# Arabidopsis thaliana JOX2 (Jasmonate-induced oxygenase 2)

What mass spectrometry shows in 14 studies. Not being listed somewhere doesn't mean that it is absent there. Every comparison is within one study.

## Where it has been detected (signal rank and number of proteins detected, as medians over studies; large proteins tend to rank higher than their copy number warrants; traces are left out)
- whole plant [no. 2400 of 6500 (3 studies, 1200 to 6200)]
- leaf epidermis [no. 1900 of 3700 (1 study)]
- leaf epidermis (Arabidopsis thaliana with Fusarium graminearum) [no. 2000 of 3600 (1 study)]
- leaf [no. 2200 of 3700 (1 study)]
- root [no. 4200 of 7600 (3 studies, 1300 to 5000)]
- seedling [no. 3800 of 6300 (3 studies, 1700 to 4200)]
- seed [no. 4900 of 7800 (1 study)]

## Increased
- 150 mM NaCl for 2 days vs untreated, in Col-0 [seedlings of Arabidopsis thaliana Col-0]: quantified only in Col-0 salt (n=3)
- snap33-1 mutant vs wild type [12-day-old Arabidopsis thaliana seedlings]: 7.7-fold (n=3)
- carbon starvation vs control with carbon [Arabidopsis thaliana Col-0 plants]: 2.9-fold (n=4)
- carbon starvation vs control with carbon, in atg5 knockout [Arabidopsis thaliana plants]: 1.6-fold (n=4)
- carbon starvation vs control with carbon, in atg7 knockout [Arabidopsis thaliana plants]: 2.2-fold (n=4)

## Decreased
- 10 mM KNO3 vs 1 mM KNO3, in Col-0 wild type [roots of 11-day-old Arabidopsis thaliana seedlings]: 1.7-fold (n=4)